# Arabidopsis thaliana At5g42100 (Glucan endo-1,3-beta-glucosidase 10)

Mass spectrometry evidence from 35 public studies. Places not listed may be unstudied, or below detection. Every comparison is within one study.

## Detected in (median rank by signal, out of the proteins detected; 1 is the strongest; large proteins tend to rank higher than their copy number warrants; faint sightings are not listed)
seed; no. 1100 of 7800 (1 study)
rosette; no. 1100 of 4600 (2 studies, 990 to 1100)
shoot; no. 1300 of 4400 (5 studies, 1300 to 2200)
leaf; no. 1300 of 3100 (6 studies, 300 to 2200)
whole plant; no. 1800 of 4500 (4 studies, 1600 to 3000)
seedling; no. 1900 of 4900 (11 studies, middle half 1600 to 2100)
root; no. 2300 of 6600 (5 studies, 1700 to 2700)
cell suspension culture; no. 2300 of 4800 (1 study)
leaf epidermis; no. 2400 of 3700 (1 study)

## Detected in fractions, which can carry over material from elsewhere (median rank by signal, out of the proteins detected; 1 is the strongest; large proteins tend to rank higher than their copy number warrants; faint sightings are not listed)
leaf, cell wall; no. 38 of 2300 (1 study)
cultured cells, clathrin-coated vesicles; no. 310 of 3400 (1 study)
leaf apoplast, apoplastic fluid (Arabidopsis thaliana with Albugo laibachii); no. 540 of 2000 (1 study)
leaf apoplast, apoplastic fluid (Arabidopsis thaliana with Albugo candida); no. 560 of 2000 (1 study)
root, plasma membrane; no. 1300 of 4800 (1 study)

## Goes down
gun1-101 clpc1 double mutant (20 days) vs wild type (11 days), in seedlings of Arabidopsis thaliana Col-0: 1.6x (n=3)
var1-1 mutant vs wild type, under cold stress at 12 °C, in whole Arabidopsis thaliana plants: 2.1x (n=3)
carbon starvation vs control with carbon, in Arabidopsis thaliana Col-0 plants: 2.1x (n=4)
carbon starvation vs control with carbon, in atg5 knockout, in Arabidopsis thaliana plants: 2.7x (n=4)
carbon starvation vs control with carbon, in atg8 nine-gene mutant, in Arabidopsis thaliana plants: 2.2x (n=4)